# Proteome of the Tasmanian devil DFT2 tumour cell line SN in culture [1-185 of 7427]

Devil Facial Tumour 2 (DFT2) is the second, independently arisen transmissible cancer of Tasmanian devils. Like DFT1 it is thought to derive from Schwann-lineage cells, but it relies mainly on PDGFRA signalling rather than on ERBB. This sample is whole-cell lysate from the untreated parental SN line grown in culture.

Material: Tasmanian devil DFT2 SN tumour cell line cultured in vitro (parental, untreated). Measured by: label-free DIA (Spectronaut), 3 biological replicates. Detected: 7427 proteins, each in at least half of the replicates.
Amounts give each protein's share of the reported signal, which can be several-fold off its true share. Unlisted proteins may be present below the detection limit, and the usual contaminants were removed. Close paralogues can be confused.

| Symbol | Protein id | Protein | Amount (%) |
| --- | --- | --- | --- |
| LOC111719354 | G3VQV7 | Histone H4 | 5.3 |
| VIM | A0A7N4Q188 | Vimentin | 4.3 |
| A0A7N4PZ48 | A0A7N4PZ48 | Histone H2B | 3.1 |
| LOC116423422 | G3VPE8 | Histone H2A/H2B/H3 domain-containing protein | 2.7 |
| ACTA2 | A0A7N4NXH5 | Actin alpha 2, smooth muscle | 2.4 |
| LOC100928381 | A0A7N4PYV1 | Histone H2A | 2 |
| ACTB | A0A7N4P6Y1 | Actin beta | 1.7 |
| LOC100926570 | A0A7N4PKA5 | H15 domain-containing protein | 1.6 |
| EEF1A1 | G3VQW3 | Elongation factor 1-alpha | 1.2 |
| TUBA1A | A0A7N4PFP4 | Tubulin alpha chain | 1.1 |
| TUBB2B | G3W109 | Tubulin beta chain | 0.95 |
| UBA52 | A0A7N4PSM3 | Ubiquitin-ribosomal protein eL40 fusion protein | 0.91 |
| PPIA | G3WXF8 | Peptidyl-prolyl cis-trans isomerase | 0.81 |
| GAPDH | G3WQA5 | Glyceraldehyde-3-phosphate dehydrogenase | 0.78 |
| ANXA2 | A0A7N4PTY6 | Annexin | 0.71 |
| HNRNPA2B1 | A0A7N4PYM8 | Heterogeneous nuclear ribonucleoproteins A2/B1 | 0.67 |
| HSPA8 | G3VZQ1 | Heat shock protein family A (Hsp70) member 8 | 0.65 |
| TUBB | A0A7N4NJX1 | Tubulin beta class I | 0.56 |
| HSP90AB1 | G3WYP7 | Heat shock protein 90 alpha family class B member 1 | 0.54 |
| CFL1 | A0A7N4PY16 | Cofilin 1 | 0.47 |
| NES | A0A7N4UZI0 | IF rod domain-containing protein | 0.45 |
| LOC100928641 | G3VRU5 | H15 domain-containing protein | 0.45 |
| YWHAZ | G3WHE0 | Tyrosine 3-monooxygenase/tryptophan 5-monooxygenase activation protein zeta | 0.42 |
| ATP5F1B | G3VIJ8 | ATP synthase subunit beta | 0.4 |
| PRDX1 | A0A7N4PRT6 | Thioredoxin domain-containing protein | 0.4 |
| HNRNPA1 | A0A7N4PMM7 | Heterogeneous nuclear ribonucleoprotein A1 | 0.39 |
| LOC100924827 | A0A7N4PT45 | phosphopyruvate hydratase | 0.38 |
| LOC100931606 | G3W3K3 | Small ribosomal subunit protein uS13 | 0.34 |
| RDX | G3VM01 | Radixin | 0.34 |
| PKM | A0A7N4P8E4 | Pyruvate kinase | 0.32 |
| HSP90B1 | A0A7N4PIG4 | Heat shock protein 90 beta family member 1 | 0.32 |
| TPM4 | A0A7N4NPS0 | Tropomyosin 4 | 0.3 |
| AHNAK | A0A7N4NNJ1 | AHNAK nucleoprotein | 0.29 |
| HNRNPK | G3WXL4 | Heterogeneous nuclear ribonucleoprotein K | 0.26 |
| DPYSL3 | G3WM45 | Amidohydrolase-related domain-containing protein | 0.26 |
| TUBB3 | G3VYJ8 | Tubulin beta chain | 0.24 |
| PRDX6 | A0A7N4V2W3 | Peroxiredoxin-6 | 0.24 |
| ANXA6 | A0A7N4P1R5 | Annexin | 0.24 |
| PHGDH | G3WQZ8 | D-3-phosphoglycerate dehydrogenase | 0.24 |
| RPL27A | A0A7N4PT19 | Large ribosomal subunit protein uL15 | 0.23 |
| DES | G3WHB8 | Desmin | 0.23 |
| FAU | A0A7N4P010 | Ubiquitin-like domain-containing protein | 0.23 |
| NCL | A0A7N4V5V7 | RRM domain-containing protein | 0.23 |
| RPS9 | A0A7N4V130 | Small ribosomal subunit protein uS4 | 0.22 |
| EEF2 | G3VZU6 | Eukaryotic translation elongation factor 2 | 0.22 |
| MSN | A0A7N4NL45 | FERM domain-containing protein | 0.22 |
| PDIA3 | G3WNM6 | Protein disulfide-isomerase | 0.22 |
| LOC100916523 | G3X0Q3 | GTP-binding nuclear protein Ran | 0.22 |
| PGK1 | A0A7N4PZ11 | Phosphoglycerate kinase | 0.22 |
| TUBA1C | G3WJU5 | Tubulin alpha chain | 0.22 |
| LOC105750365 | A0A7N4V3D5 | Nucleoside diphosphate kinase | 0.22 |
| EIF4A2 | A0A7N4NWP8 | ATP-dependent RNA helicase | 0.21 |
| SLC25A6 | G3VCY7 | ADP/ATP translocase | 0.21 |
| RACK1 | G3WI55 | Small ribosomal subunit protein RACK1 | 0.21 |
| LOC100914101 | G3WBC3 | 40S ribosomal protein S25 | 0.21 |
| HNRNPU | A0A7N4NQC5 | Heterogeneous nuclear ribonucleoprotein U | 0.21 |
| G3W270 | G3W270 | ATP synthase subunit alpha | 0.2 |
| LDHA | A0A7N4NQJ8 | L-lactate dehydrogenase | 0.2 |
| PGAM1 | G3X1G4 | Phosphoglycerate mutase | 0.2 |
| YWHAE | A0A7N4NLI4 | 14-3-3 domain-containing protein | 0.2 |
| MYH9 | A0A7N4V4H5 | Myosin heavy chain 9 | 0.19 |
| ATP5F1A | G3WXU6 | ATP synthase subunit alpha | 0.19 |
| LMNB2 | G3VZD1 | Lamin B2 | 0.19 |
| CALR | A0A7N4V7S9 | Calreticulin | 0.19 |
| TUBB4B | A0A7N4V388 | Tubulin beta chain | 0.19 |
| LOC100919292 | A0A7N4V7B2 | RRM domain-containing protein | 0.18 |
| RPS3 | A0A7N4NW03 | Small ribosomal subunit protein uS3 | 0.18 |
| LOC100923802 | A0A7N4P331 | Galectin | 0.18 |
| ADAR | G3WP69 | Adenosine deaminase RNA specific | 0.18 |
| DSTN | A0A7N4NWG5 | Destrin, actin depolymerizing factor | 0.18 |
| H2AZ1 | A0A7N4NKC1 | Histone H2A | 0.18 |
| RPL4 | G3VHT1 | Large ribosomal subunit protein uL4 | 0.18 |
| TPI1 | G3WU20 | Triosephosphate isomerase | 0.17 |
| MDH2 | G3WJR3 | Malate dehydrogenase | 0.17 |
| PPIF | A0A7N4PE02 | Peptidyl-prolyl cis-trans isomerase | 0.17 |
| MIF | A0A7N4NIJ9 | Macrophage migration inhibitory factor | 0.17 |
| CIRBP | G3VUT7 | Cold-inducible RNA-binding protein | 0.17 |
| FUS | A0A7N4V117 | FUS RNA binding protein | 0.16 |
| RPL14 | G3VF34 | Large ribosomal subunit protein eL14 | 0.16 |
| SOD1 | A0A7N4PU64 | Superoxide dismutase | 0.16 |
| SERPINH1 | A0A7N4PVN4 | Serpin H1 | 0.15 |
| CCT8 | A0A7N4P8J2 | T-complex protein 1 subunit theta | 0.15 |
| HMGB1 | G3WM40 | HMG box domain-containing protein | 0.15 |
| LMNA | G3WL00 | Lamin A/C | 0.15 |
| MYL6 | A0A7N4V4L4 | EF-hand domain-containing protein | 0.15 |
| PPIB | A0A7N4P2H6 | Peptidyl-prolyl cis-trans isomerase | 0.15 |
| RPS8 | A0A7N4V665 | 40S ribosomal protein S8 | 0.15 |
| SYNCRIP | G3WTD2 | Synaptotagmin binding cytoplasmic RNA interacting protein | 0.15 |
| ALDOA | G3WAK9 | Fructose-bisphosphate aldolase | 0.14 |
| MDH1 | A0A7N4UYW3 | Malate dehydrogenase | 0.14 |
| RPSA | G3VXP4 | Small ribosomal subunit protein uS2 | 0.14 |
| RPLP2 | A0A7N4P8U9 | Large ribosomal subunit protein P2 | 0.14 |
| DDX39B | A0A7N4P717 | RNA helicase | 0.14 |
| DPYSL2 | G3W2B3 | Amidohydrolase-related domain-containing protein | 0.14 |
| EIF4A1 | A0A7N4PFU2 | ATP-dependent RNA helicase | 0.14 |
| HSPE1 | G3WZU8 | 10 kDa heat shock protein, mitochondrial | 0.14 |
| ANXA1 | G3W8D2 | Annexin | 0.14 |
| RPS15A | G3WY83 | Small ribosomal subunit protein uS8 | 0.14 |
| ANXA5 | A0A7N4P2X6 | Annexin | 0.13 |
| ACTBL2 | G3W5K4 | Actin beta like 2 | 0.13 |
| EEF1G | G3VJU6 | Elongation factor 1-gamma | 0.13 |
| RPL13 | A0A7N4NY33 | 60S ribosomal protein L13 | 0.13 |
| PDIA6 | G3W708 | Protein disulfide-isomerase A6 | 0.13 |
| HSPA5 | A0A7N4PLT8 | 78 kDa glucose-regulated protein | 0.13 |
| PABPC1 | A0A7N4PH76 | Polyadenylate-binding protein | 0.13 |
| GPI | A0A7N4PWF0 | Glucose-6-phosphate isomerase | 0.13 |
| EEF1D | A0A7N4NWQ1 | Eukaryotic translation elongation factor 1 delta | 0.13 |
| RPL12 | G3X062 | Large ribosomal subunit protein uL11 | 0.13 |
| RPS12 | G3W4F8 | 40S ribosomal protein S12 | 0.13 |
| RPS28 | A0A7N4NG39 | Small ribosomal subunit protein eS28 | 0.13 |
| A0A7N4NLZ8 | A0A7N4NLZ8 | 60S ribosomal protein L18a | 0.13 |
| EIF5A | G3VY46 | Eukaryotic translation initiation factor 5A | 0.12 |
| RPL26 | G3WCU1 | Ribosomal protein L26 | 0.12 |
| HNRNPAB | A0A7N4PG50 | Heterogeneous nuclear ribonucleoprotein A/B | 0.12 |
| UBA1 | A0A7N4PEU0 | E1 ubiquitin-activating enzyme | 0.12 |
| CRABP1 | A0A7N4V4S1 | Cellular retinoic acid binding protein 1 | 0.12 |
| TUBB6 | G3VXT3 | Tubulin beta chain | 0.12 |
| RPS20 | A0A7N4PJW7 | Small ribosomal subunit protein uS10 | 0.12 |
| RPS10 | G3VCB5 | Ribosomal protein S10 | 0.12 |
| LOC100928003 | A0A7N4NI08 | Thioredoxin domain-containing protein | 0.12 |
| DPYSL5 | G3WAV5 | Dihydropyrimidinase like 5 | 0.12 |
| CCT3 | A0A7N4NWZ8 | T-complex protein 1 subunit gamma | 0.12 |
| LOC100934627 | A0A7N4NYL0 | H15 domain-containing protein | 0.12 |
| RPL7A | G3VP46 | 60S ribosomal protein L7a | 0.12 |
| ANP32A | G3WBD9 | Acidic leucine-rich nuclear phosphoprotein 32 family member | 0.11 |
| RPS16 | A0A7N4NZZ0 | Ribosomal protein S16 | 0.11 |
| PCBP2 | G3VZ71 | K Homology domain-containing protein | 0.11 |
| RPS13 | G3VN56 | Small ribosomal subunit protein uS15 | 0.11 |
| HNRNPDL | G3WKN6 | RRM domain-containing protein | 0.11 |
| RAB8A | G3VWB5 | RAB8A, member RAS oncogene family | 0.11 |
| LOC100926602 | A0A7N4PWF7 | Ribosomal protein lateral stalk subunit P1 | 0.11 |
| RPS3A | G3WQR7 | Small ribosomal subunit protein eS1 | 0.11 |
| MYL12A | G3W9Q9 | Myosin light chain 12A | 0.11 |
| SFPQ | A0A7N4PMM2 | RRM domain-containing protein | 0.11 |
| LOC100934901 | A0A7N4NZ03 | RRM domain-containing protein | 0.11 |
| PHB1 | A0A7N4PH58 | Prohibitin | 0.11 |
| LOC100918000 | A0A7N4V6M4 | Large ribosomal subunit protein uL22 | 0.11 |
| RPS2 | G3WR67 | Small ribosomal subunit protein uS5 | 0.11 |
| TCP1 | A0A7N4PUI5 | T-complex protein 1 subunit alpha | 0.11 |
| MYH7 | G3WQW1 | Myosin heavy chain 7 | 0.1 |
| RPS7 | A0A7N4Q154 | 40S ribosomal protein S7 | 0.1 |
| HSP90AA1 | G3W1D6 | Heat shock protein 90 alpha family class A member 1 | 0.1 |
| GSN | G3X0B8 | Gelsolin | 0.1 |
| NONO | G3W8X4 | Non-POU domain containing octamer binding | 0.1 |
| CHD6 | A0A7N4V6W3 | DNA helicase | 0.1 |
| RPL10A | A0A7N4NY37 | Ribosomal protein | 0.1 |
| SET | G3X3I4 | SET nuclear proto-oncogene | 0.1 |
| RPL8 | G3WKH0 | Large ribosomal subunit protein uL2 | 0.099 |
| LOC100930325 | A0A7N4P7J8 | Large ribosomal subunit protein eL6 | 0.099 |
| DDOST | G3W1U1 | Dolichyl-diphosphooligosaccharide--protein glycosyltransferase 48 kDa subunit | 0.099 |
| ACTN4 | A0A7N4PEM0 | Actinin alpha 4 | 0.098 |
| RPS5 | A0A7N4PWD5 | Small ribosomal subunit protein uS7 domain-containing protein | 0.098 |
| HNRNPA3 | A0A7N4PSM4 | Heterogeneous nuclear ribonucleoprotein A3 | 0.097 |
| CLTC | G3WVX1 | Clathrin heavy chain | 0.097 |
| RPS19 | A0A7N4V666 | Ribosomal protein S19 | 0.097 |
| LOC100931075 | G3VJ64 | IF rod domain-containing protein | 0.096 |
| SBF1 | G3VAY8 | SET binding factor 1 | 0.096 |
| RHOA | G3WUV1 | Ras homolog family member A | 0.096 |
| CCT4 | G3W3A4 | T-complex protein 1 subunit delta | 0.096 |
| RPL24 | A0A7N4PZA8 | Ribosomal protein L24 | 0.096 |
| EFTUD2 | G3W1U6 | 116 kDa U5 small nuclear ribonucleoprotein component | 0.095 |
| SLC25A3 | A0A7N4NS76 | Solute carrier family 25 member 3 | 0.095 |
| RPLP0 | G3VF68 | 60S acidic ribosomal protein P0 | 0.094 |
| VCP | A0A7N4UZW6 | Transitional endoplasmic reticulum ATPase | 0.094 |
| GOT2 | A0A7N4PU19 | Aspartate aminotransferase | 0.093 |
| RPL23 | A0A7N4PVA4 | Large ribosomal subunit protein uL14 | 0.093 |
| SHMT2 | A0A7N4UZQ6 | Serine hydroxymethyltransferase | 0.093 |
| VDAC1 | G3WYY3 | Voltage dependent anion channel 1 | 0.093 |
| RPL31 | A0A7N4V0S3 | Large ribosomal subunit protein eL31 | 0.092 |
| RPL36 | G3WK82 | 60S ribosomal protein L36 | 0.092 |
| MARCKS | A0A7N4P970 | Myristoylated alanine rich protein kinase C substrate | 0.091 |
| COTL1 | A0A7N4NWD3 | Coactosin like F-actin binding protein 1 | 0.091 |
| PHB2 | G3WV74 | Prohibitin | 0.091 |
| KHSRP | A0A7N4P0D2 | KH-type splicing regulatory protein | 0.091 |
| ACTN1 | G3WFU1 | Actinin alpha 1 | 0.09 |
| SNRPD3 | G3VTT9 | Small nuclear ribonucleoprotein Sm D3 | 0.089 |
| COPA | G3VY09 | Coatomer subunit alpha | 0.089 |
| LOC100920562 | G3VQI3 | Tubulin alpha chain | 0.088 |
| DARS1 | G3VDR2 | Aspartate--tRNA ligase, cytoplasmic | 0.088 |
| S100A11 | A0A7N4NHB5 | Protein S100 | 0.088 |
| EIF4A3 | A0A7N4P6M1 | RNA helicase | 0.088 |
| P4HB | A0A7N4V284 | Protein disulfide-isomerase | 0.088 |
| ITGB1 | A0A7N4PDH9 | Integrin beta | 0.088 |
| PEBP1 | A0A7N4NPF7 | Phosphatidylethanolamine binding protein 1 | 0.087 |
| ARHGDIA | A0A7N4NX53 | Rho GDP dissociation inhibitor alpha | 0.087 |

Histones, vimentin, actins and tubulins lead the list. Nestin and the neuronal beta-III tubulin (TUBB3) also appear among the more abundant proteins, which fits the neural-crest-related origin of these tumours.